ACTN4 Actinin alpha 4 in Sus scrofa

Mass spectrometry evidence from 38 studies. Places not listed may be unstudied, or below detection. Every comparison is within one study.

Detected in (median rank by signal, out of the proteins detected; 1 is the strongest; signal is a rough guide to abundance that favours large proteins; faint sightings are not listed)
  glomerulus | no. 8 of 1400 (1 study)
  anterior pituitary cells | no. 22 of 6400 (1 study)
  endometrium | no. 29 of 5100 (1 study)
  kidney | no. 32 of 3300 (1 study)
  pancreatic ductal organoids | no. 65 of 8300 (1 study)
  lung | no. 61 of 4200 (2 studies, 46 to 76)
  peripheral blood mononuclear cells | no. 64 of 2800 (1 study)
  jejunum | no. 44 of 1300 (1 study)
  cecum | no. 73 of 3500 (1 study)
  jejunum (Sus scrofa domesticus with Porcine epidemic diarrhea virus) | no. 49 of 1300 (1 study)
  lung lower lobe | no. 84 of 3200 (1 study)
  lung upper lobe | no. 85 of 2900 (1 study)
  stomach pylorus | no. 90 of 3000 (1 study)
  duodenum | no. 110 of 3500 (1 study)
  IPEC-J2 cells (Sus scrofa with Salmonella enterica) | no. 89 of 2100 (1 study)
  airway leukocytes | no. 100 of 2400 (1 study)
  stomach fundus | no. 100 of 2400 (1 study)
  distal colon | no. 120 of 3200 (1 study)
  bladder urothelium | no. 48 of 490 (1 study)
  IPEC-J2 cells | no. 110 of 2000 (1 study)
  cerebral cortex | no. 170 of 4600 (1 study)
  jejunum | no. 160 of 3500 (1 study)
  proximal colon | no. 170 of 3500 (1 study)
  pancreas | no. 250 of 6500 (2 studies, 240 to 250)
  heart left ventricle | no. 150 of 2400 (2 studies, 130 to 180)
  caudate nucleus | no. 230 of 5100 (1 study)
  left atrium | no. 230 of 5200 (1 study)
  ileum | no. 180 of 3300 (1 study)
  lung | no. 180 of 2800 (2 studies, 120 to 240)
  breast | no. 160 of 2200 (1 study)
  right atrium | no. 250 of 5200 (1 study)
  granulosa cells | no. 220 of 3700 (2 studies, 170 to 270)
  longissimus dorsi muscle | no. 280 of 5100 (1 study)
  liver | no. 250 of 3700 (2 studies, 180 to 320)
  right ventricle | no. 300 of 5000 (1 study)
  artery | no. 200 of 2100 (1 study)
  pituitary gland | no. 390 of 6400 (1 study)
  skeletal muscle | no. 210 of 1900 (2 studies, 100 to 320)
  left ventricle | no. 350 of 5000 (1 study)
  oocytes | no. 200 of 1700 (1 study)
  fermented sausage (Sus scrofa with Lactococcus lactis) | no. 280 of 1900 (1 study)
  heart | no. 460 of 2400 (1 study)
  articular cartilage | no. 220 of 520 (1 study)
  heart | no. 360 of 1400 (1 study)
  blood plasma | no. 320 of 1000 (1 study)

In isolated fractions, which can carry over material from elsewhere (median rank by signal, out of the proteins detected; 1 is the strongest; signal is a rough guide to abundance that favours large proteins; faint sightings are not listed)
  liver, microsomes | no. 200 of 1600 (1 study)
  breast, decellularized extracellular matrix | no. 210 of 1300 (1 study)
  artery, decellularized extracellular matrix | no. 310 of 2400 (1 study)
  gastric parietal cells, stimulation-associated vesicles | no. 320 of 2400 (1 study)
  gastric parietal cells, tubulovesicles | no. 350 of 2400 (1 study)
  kidney, cytosol | no. 380 of 1600 (1 study)

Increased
  skeletal muscle (tibialis cranialis) of 3.5-month-old pigs; Duchenne muscular dystrophy model (DMD exon 52 deletion) vs wild type: 1.7× (n=3)

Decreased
  longissimus dorsi muscle of large-body Lijiang pigs; 6 months vs 0 months old, large-body Lijiang pigs: 2× (n=3)
  longissimus dorsi muscle of small-body Lijiang pigs; 6 months vs 0 months old, small-body Lijiang pigs: 1.6× (n=3)